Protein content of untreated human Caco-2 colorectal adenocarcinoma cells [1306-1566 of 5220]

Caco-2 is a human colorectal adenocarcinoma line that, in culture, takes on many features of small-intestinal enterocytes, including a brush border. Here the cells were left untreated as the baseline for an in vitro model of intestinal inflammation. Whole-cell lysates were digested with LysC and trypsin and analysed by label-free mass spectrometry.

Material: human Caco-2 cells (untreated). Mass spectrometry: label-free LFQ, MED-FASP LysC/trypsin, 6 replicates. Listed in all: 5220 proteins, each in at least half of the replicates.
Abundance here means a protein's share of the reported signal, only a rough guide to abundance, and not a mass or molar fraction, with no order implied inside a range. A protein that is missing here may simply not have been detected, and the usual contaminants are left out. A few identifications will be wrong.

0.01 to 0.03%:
AAMP
ABCD3
ABCF1
ABHD10
ACAD9
ACIN1
ACSS1
ADPRS
AGPS
AGRN
AIMP2
AKR1B1
AKR1C2
ALAD
ALDH16A1
ANO6
APOOL
ARHGAP1
ARMT1
ARPC1A
ARPC3
ATP5ME
ATP5MF
ATP5MK
ATP5PF
ATP6V1C1
ATXN10
AUP1
BDH1
BLMH
BOLA2
BTF3L4
CALML4
CDC37
CDC5L
CDS2
CDV3
CERS2
CHST13
CIAPIN1
CISD2
CLTA
CNOT1
CNP
COA3
COASY
COLGALT1
COPZ1
COTL1
CPSF1
CRABP2
CRKL
CSNK2B
CSTF2
CTBP1
CTSZ
CYCS
DAZAP1
DBNL
DBT
DDC
DDRGK1
DDX39A
DDX5
DECR2
DIP2B
DLG1
DNAJB11
DRG1
DSTN
DYNC1LI2
ECHDC3
EDF1
EHD4
EIF3F
EIF3G
EIF3J
EIF3K
ELOB
ENDOD1
EPS8
EPS8L3
ERBIN
ERLIN1
ESYT2
ETF1
ETHE1
FBL
FIS1
FKBP2
FUS
FXYD3
G6PD
GALK2
GFM1
GGCT
GK/GK3
GMDS
GMPR2
GNAI2
GNL1
GNPAT
GOLGB1
GOLM1
GPA33
GYS1
HARS1
HDAC1
HECTD3
HNRNPH2
HTRA2
IARS1
IDH3A
IMPDH2
INPPL1
ITGB1
JPT1
KGD4
LANCL1
LARS1
LEMD2
LGALS14
LIN7C
LMAN2L
LNPEP
LRRC1
LSR
MAGOHB/MAGOH
MAT2A
MECP2
MMS19
MRPL43
MTARC2
MTDH
MTPN
MTREX
MUC13
MVP
NAGA
NANS
NAPA
NAPRT
NAT10
NCSTN
NDUFA10
NDUFA12
NDUFA4
NDUFS7
NEDD8/MDP1
NIPSNAP2
NSF
NSUN2
NT5DC1
NUDC
NUP214
NUP88
NXF1
OCIAD1
OCLN
OPLAH
OPTN
P2RX4
PACSIN2
PAFAH1B2
PBDC1
PBXIP1
PCCA
PCYT1A
PCYT2
PDCD4
PDPR
PFAS
PHYHIPL
PIGT
PITRM1
PLPBP
PLXNB2
PMM2
POLDIP3
PPM1G
PPP1CB
PPP1R12A
PPP3CA
PREP
PRPS1
PRRC2A
PSMB3
PSMD7
PSMD8
PSMD9
PSPC1
PTPA
PTPRK
PUDP
RAB2A
RABL6
RANBP1
RBKS
RBM15
RCC2
RECQL
REEP5
RER1
RIDA
RPS21
RRAS2
RSL1D1
S100A11
S100A13
SAMM50
SAP18
SEC13
SEC16A
SEC22B
SEC23IP
SKIC2
SLC26A2
SLC30A7
SLC67A1
SLK
SMARCA4
SMARCC2
SNAP23
SNRPF
SPRYD4
SRP68
SRP9
SRSF10
STAU1
STIM1
STK24
STK26
SULT2A1
SYNJ2BP
SYPL1
TARDBP
TBL2
TCEA1
TCERG1
TGOLN2
THRAP3
TMEM97
TNS3
TOM1
TOMM22
TOMM40
TSFM
TSNAX
TTC38
TUBA4A
TXNL1
UBE2Z
UBQLN1
UCHL1
USP7
VAC14
VPS29
XAB2
YARS1
YBX3
ZC3H15